# Kinesin-like protein klp-12 (klp-12) in Caenorhabditis elegans [G5EGS3]

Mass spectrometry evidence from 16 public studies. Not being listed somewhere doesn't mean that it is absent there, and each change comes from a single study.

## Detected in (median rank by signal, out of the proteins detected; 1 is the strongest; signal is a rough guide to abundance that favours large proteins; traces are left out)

- young adult	no. 970 of 5200 (2 studies, 870 to 1100)
- L4 larva	no. 1900 of 6000 (1 study)
- larva	no. 1500 of 3300 (1 study)
- whole animal	no. 2100 of 5000 (3 studies, 1900 to 2500)
- whole body	no. 2500 of 5300 (4 studies, 1100 to 3700)
- whole organism	no. 2900 of 4800 (4 studies, 2300 to 3500)

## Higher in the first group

- L3 larvae (exiting dauer) vs dauer larvae — whole daf-2(e1370) mutant Caenorhabditis elegans larvae — 5.5x (n=3)
- added Sip1 vs no added chaperone — insoluble fraction of lysate from non-synchronized hsp-17 deletion Caenorhabditis elegans heated at 37 °C — 2.7x (n=4)
- day 15 vs day 1 of adulthood, wild type — whole adult C. elegans worms — 2x (n=4)
- tif-1A RNAi vs control RNAi at adult day 12 — whole adult Caenorhabditis elegans worms fed E. coli HT115 — 1.6x (n=5)

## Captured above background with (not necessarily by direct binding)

- UFD-3 TurboID pull-down vs no TurboID control — streptavidin pull-downs from Caenorhabditis elegans worms — 4x (n=3)
- Sip1 pull-down vs pre-immune serum control, at 20 °C — antiserum co-immunoprecipitations from lysate of mixed-stage Caenorhabditis elegans worms — quantified only in Sip1 20 °C (n=3)
- Hsp16.2 pull-down vs pre-immune serum control, at 20 °C — antiserum co-immunoprecipitations from lysate of mixed-stage Caenorhabditis elegans worms — quantified only in Hsp16.2 20 °C (n=3)
- Sip1 pull-down vs pre-immune serum control, at 37 °C — antiserum co-immunoprecipitations from lysate of mixed-stage Caenorhabditis elegans worms — 16x (n=3)
- Hsp16.2 pull-down vs pre-immune serum control, at 37 °C — antiserum co-immunoprecipitations from lysate of mixed-stage Caenorhabditis elegans worms — 13x (n=3)